**Crtc3 (CREB-regulated transcription coactivator 3), Mus musculus**

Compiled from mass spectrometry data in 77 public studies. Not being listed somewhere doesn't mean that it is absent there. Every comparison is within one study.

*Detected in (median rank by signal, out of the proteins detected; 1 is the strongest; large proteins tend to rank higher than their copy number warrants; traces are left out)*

- mast cells — rank 2400 of 6600 (1 study)
- aortic root — rank 1700 of 2400 (1 study)
- spleen — rank 3300 of 8300 (3 studies, 2500 to 5900)
- spleen T cells — rank 2100 of 3300 (1 study)
- skeletal muscle — rank 2300 of 3700 (1 study)
- glomerulus — rank 3300 of 7400 (2 studies, 2800 to 3900)
- CD8 T cells — rank 3200 of 6900 (3 studies, 2800 to 4800)
- sciatic nerve — rank 3400 of 7000 (3 studies, 3100 to 4400)
- CD4+ T cells — rank 3400 of 7200 (4 studies, 2900 to 4800)
- induced regulatory T cells — rank 2500 of 3800 (1 study)
- IMG microglial cells — rank 3700 of 8100 (1 study)
- subcutaneous adipose tissue — rank 3900 of 8700 (1 study)
- astrocytes — rank 3400 of 6200 (1 study)
- glomeruli — rank 4400 of 9700 (1 study)
- naive CD4+ T cells — rank 3000 of 4500 (1 study)
- visceral adipose tissue — rank 4200 of 8700 (1 study)
- ovary — rank 4000 of 7900 (1 study)
- T cells — rank 3400 of 5700 (2 studies, 2100 to 4700)
- embryonic fibroblasts — rank 4100 of 8200 (5 studies, 3500 to 5700)
- brain — rank 4600 of 9900 (1 study)
- microglia — rank 4000 of 7000 (3 studies, 3800 to 4500)
- Th2 cells — rank 4100 of 7100 (1 study)
- bone marrow inflammatory monocytes — rank 4200 of 6700 (1 study)
- γδT17 cells — rank 4100 of 6100 (1 study)
- testis — rank 4800 of 8500 (4 studies, 3100 to 6000)
- B cells — rank 4200 of 6000 (1 study)
- brown adipose tissue — rank 4800 of 7900 (1 study)
- activated B cells — rank 4700 of 7800 (2 studies, 4700 to 4800)
- C2C12 cells — rank 4700 of 7200 (1 study)
- blood progenitor cells — rank 5000 of 8300 (1 study)
- B16-F10 cells — rank 4800 of 7400 (1 study)
- lung — rank 5000 of 7900 (7 studies, 1700 to 5900)
- retina — rank 4900 of 7500 (2 studies, 4600 to 5300)
- spinal cord macrophages — rank 5200 of 8400 (1 study)
- bone marrow-derived macrophages — rank 4800 of 7100 (2 studies, 4300 to 5300)
- ML-1 cells — rank 5000 of 7100 (1 study)
- liver — rank 5200 of 7700 (2 studies, 3200 to 7300)
- primary neurons — rank 6300 of 9200 (1 study)

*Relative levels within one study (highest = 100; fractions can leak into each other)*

- microglia 100, cultured microglia 35, BV-2 cells 6
- sciatic nerve 100, dorsal root ganglion 35, paw skin 19, dorsal spinal cord 8

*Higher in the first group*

- DSS colitis day 80 vs healthy — decellularized extracellular matrix of colon from mice — 3-fold (n=5)
- Pam3CSK4 priming then transfected Kdo2-lipid A vs untreated — immortalized bone-marrow-derived macrophages from mice — quantified only in Primed + Kdo2 (n=3)
- hepatocyte-specific Atg7 knockout vs control — cytoplasmic fraction of livers from 3-month-old C57BL/6 mice — 4.1-fold
- IL-4 vs untreated — cultured primary mouse mast cells — 1.7-fold (n=4)
- IgE and IL-4 vs untreated — cultured primary mouse mast cells — 1.9-fold (n=4)
- voluntary wheel running vs sedentary, female mice at ZT16 — quadriceps muscle of young mice — 4.6-fold (n=3)

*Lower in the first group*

- Myc knockout vs control — splenic follicular B cells from mice, sorted and activated in culture with anti-IgM and IL-4 for 24 h — 1.6-fold (n=3)
- LPS + IL-4 stimulation vs naive — primary B cells from mouse lymph nodes, activated in culture — 4.6-fold (n=3)
- activated vs naive — primary B cells from mouse lymph nodes — 2.6-fold (n=3)
- LPS and IL-4 (24 h) vs naive — CD19+ B cells sorted from lymph nodes of adult C57BL/6 mice — 2.4-fold (n=3)
- anti-CD40 (40 h) vs naive — B cells purified from lymph nodes of adult C57BL/6 mice — 2.2-fold (n=3)
- anti-IgM (40 h) vs naive — B cells purified from lymph nodes of adult C57BL/6 mice — 2.3-fold (n=3)
- anti-IgM + anti-CD40 (40 h) vs naive — B cells purified from lymph nodes of adult C57BL/6 mice — 4-fold (n=3)
- methyl beta-cyclodextrin (6 h) vs vehicle — membrane fraction of bone marrow cells from INR leukemic mice cultured ex vivo — 1.7-fold (n=3)
- CD3/CD28 activation for 24 h vs non-stimulated, empty vector — primary CD4+ T cells from mice transduced with an empty vector — 1.6-fold (n=4)
- CD3/CD28 activation for 48 h vs non-stimulated, empty vector — primary CD4+ T cells from mice transduced with an empty vector — 1.7-fold (n=4)
- CD3/CD28 stimulation for 48 h vs not stimulated, Foxk1 knockout — CD8+ T cells from wild-type mice — 2.3-fold (n=4)
- wild-type C. rodentium-attached cells (6 dpi) vs uninfected — EpCAM+ colonic epithelial cells sorted from distal colon of C57BL/6 mice — 1.4-fold (n=3)
- CRM12 C. rodentium-attached cells (6 dpi) vs uninfected — EpCAM+ colonic epithelial cells sorted from distal colon of C57BL/6 mice — 1.4-fold (n=3)
- 4 weeks vs 1 week of age — kidney of C57BL/6J mice — 1.6-fold (n=10)
- Slc6a6 (TauT) knockout vs wild type — Lin-negative leukemia stem cells sorted from spleens of leukemic mice — 2.1-fold (n=5)
- 24 h 2D culture of primary hepatocytes vs whole liver — primary hepatocytes isolated from liver of adult male C57BL/6NTac mice and 2D-cultured vs liver of adult male C57BL/6NTac mice — quantified only in Liver (n=8)
- IFN-γ activation vs resting — phagosomes isolated from RAW264.7 mouse macrophages — 2.5-fold (n=3)

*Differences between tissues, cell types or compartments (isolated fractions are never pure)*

- lung vs liver, ZT7 — Mus musculus nuclear extract — 2.8-fold higher (n=3)
- lung vs liver, ZT10 — Mus musculus nuclear extract — 1.9-fold higher (n=3)

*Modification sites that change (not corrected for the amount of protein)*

- S162 phosphorylation (Q91X84): quizartinib (24 h) vs untreated — mouse Ba/F3 cells expressing FLT3-ITD with the insertion in the juxtamembrane domain — 1.8-fold higher (n=4)
- S332 phosphorylation (Q91X84): 450 mOsm/l medium vs 350 mOsm/l control, both at 37 °C — quiescent primary lung fibroblasts from mice, grown to confluence in culture — 1.6-fold lower (n=2)
- S370 phosphorylation (Q91X84): EPO vs untreated, wild-type JAK2 — mouse Ba/F3 pro-B cells expressing JAK2 — 2.3-fold lower (n=4)
- S370 phosphorylation (Q91X84): ruxolitinib and EPO vs EPO alone, wild-type JAK2 — mouse Ba/F3 pro-B cells expressing JAK2 — 2.3-fold higher (n=4)
- S391 phosphorylation (Q91X84): insulin (100 nM, 10 min) vs no insulin, in control cells — mouse 3T3-L1 adipocytes differentiated in culture — 3.1-fold higher (n=6)
- S391 phosphorylation (Q91X84): insulin (100 nM, 10 min) vs no insulin, in dexamethasone-treated cells — mouse 3T3-L1 adipocytes differentiated in culture — 3.2-fold higher (n=4)
- S391 phosphorylation (Q91X84): chronic insulin vs untreated, both insulin-stimulated — mouse 3T3-L1 adipocytes differentiated in culture — 4.5-fold lower (n=4)
- S391 phosphorylation (Q91X84): MEK inhibitor vs DMSO — mouse Ba/F3 pro-B cells expressing JAK2 V617F — 2.7-fold lower (n=4)
- S391 and/or S396 phosphorylation (Q91X84): insulin stimulation vs no insulin, both untreated — 3T3-L1 adipocytes differentiated in culture from fibroblasts — 3.3-fold higher (n=4)
- S391 and/or S396 phosphorylation (Q91X84): JAK2 V617F vs wild-type JAK2, both untreated — mouse Ba/F3 pro-B cells expressing JAK2 — 1.9-fold higher (n=4)
- S391 and/or S396 phosphorylation (Q91X84): EPO vs untreated, wild-type JAK2 — mouse Ba/F3 pro-B cells expressing JAK2 — 1.6-fold higher (n=4)
- S391 and/or S396 phosphorylation (Q91X84): ruxolitinib and EPO vs EPO alone, wild-type JAK2 — mouse Ba/F3 pro-B cells expressing JAK2 — 2.2-fold lower (n=4)
- S396 phosphorylation (Q91X84): chronic insulin vs untreated, both insulin-stimulated — mouse 3T3-L1 adipocytes differentiated in culture — 3.6-fold lower (n=4)
- S396 phosphorylation (Q91X84): MEK inhibitor vs DMSO — mouse Ba/F3 pro-B cells expressing JAK2 V617F — 2.7-fold lower (n=4)
- S4 phosphorylation (Q91X84): Ybx1 shRNA knockdown vs non-targeting shRNA — mouse Ba/F3 pro-B cells expressing JAK2 V617F — 1.5-fold higher (n=4)
- S4 phosphorylation (Q91X84): quizartinib (24 h) vs untreated — mouse Ba/F3 cells expressing FLT3-ITD with the insertion in the juxtamembrane domain — 2.2-fold higher (n=4)
- S62 phosphorylation (Q91X84): dexamethasone vs untreated, both insulin-stimulated — mouse 3T3-L1 adipocytes differentiated in culture — 1.8-fold higher (n=4)
- S62 phosphorylation (Q91X84): dexamethasone vs untreated, both unstimulated — mouse 3T3-L1 adipocytes differentiated in culture — 1.6-fold higher (n=4)
- S62 phosphorylation (Q91X84): JAK2 V617F vs wild-type JAK2, both untreated — mouse Ba/F3 pro-B cells expressing JAK2 — 1.7-fold lower (n=4)
- S62 phosphorylation (Q91X84): ruxolitinib and EPO vs EPO alone, wild-type JAK2 — mouse Ba/F3 pro-B cells expressing JAK2 — 1.6-fold higher (n=4)
- S62 phosphorylation (Q91X84): MEK inhibitor vs DMSO — mouse Ba/F3 pro-B cells expressing JAK2 V617F — 2.3-fold lower (n=4)
- S62 phosphorylation (Q91X84): quizartinib (24 h) vs untreated — mouse Ba/F3 cells expressing FLT3-ITD with the insertion in the juxtamembrane domain — 2-fold higher (n=4)
- S62 phosphorylation (Q91X84): enalapril and metoprolol vs saline, in sham-operated mice — left ventricle tissue of adult mice — 2.2-fold higher (n=6)
- S62 phosphorylation (Q91X84): full-length Fgfr2 overexpression vs GFP — mouse NMuMG mammary epithelial cells stably expressing the indicated construct — 1.8-fold higher (n=4)
- S62 phosphorylation (Q91X84): Fgfr2 lacking exon 18 overexpression vs GFP — mouse NMuMG mammary epithelial cells stably expressing the indicated construct — 2.3-fold higher (n=4)
- T394 phosphorylation (Q91X84): insulin (100 nM, 10 min) vs no insulin, in control cells — mouse 3T3-L1 adipocytes differentiated in culture — 2.9-fold higher (n=6)
- T394 phosphorylation (Q91X84): insulin (100 nM, 10 min) vs no insulin, in antimycin A-treated cells — mouse 3T3-L1 adipocytes differentiated in culture — 2.2-fold higher (n=4)
- T394 phosphorylation (Q91X84): chronic insulin vs untreated, both insulin-stimulated — mouse 3T3-L1 adipocytes differentiated in culture — 4.4-fold lower (n=4)